Title: Mal-A3 (Maltase A3), Drosophila melanogaster

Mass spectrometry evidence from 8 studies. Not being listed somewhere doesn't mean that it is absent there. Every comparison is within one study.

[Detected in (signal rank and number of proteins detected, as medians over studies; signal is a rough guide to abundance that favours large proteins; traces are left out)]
- midgut — no. 440 of 1400 (3 studies, 99 to 890)
- larva — no. 1500 of 5100 (2 studies, 910 to 2000)
- whole body — no. 2300 of 4900 (2 studies, 1200 to 3300)
- prepupa — no. 3200 of 6900 (1 study)

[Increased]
- whole third instar Drosophila melanogaster larvae | heterozygous atg2 mutation vs mtDNA mutator alone | 3.3-fold (n=4)
- whole third instar Drosophila melanogaster larvae | heterozygous dilp1 mutation vs mtDNA mutator alone | 4.5-fold (n=4)
- whole third instar Drosophila melanogaster larvae | heterozygous tim14 mutation vs mtDNA mutator alone | 4.8-fold (n=4)

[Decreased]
- dissected guts of adult male Drosophila melanogaster | P. entomophila infection (6 h) vs uninfected | 3.8-fold (n=5)
- dissected guts of adult male Drosophila melanogaster | P. entomophila infection (16 h) vs uninfected | 6.6-fold (n=5)
- dissected guts of adult female Drosophila melanogaster | P. entomophila infection (16 h) vs uninfected | 8.6-fold (n=5)
- whole third instar Drosophila melanogaster larvae | POLγ exonuclease-deficient mtDNA mutator vs tamas wild-type control | 4-fold (n=4)
- midguts of w1118 Drosophila melanogaster animals | 0 h RPF vs -4 h RPF | 2-fold (n=4)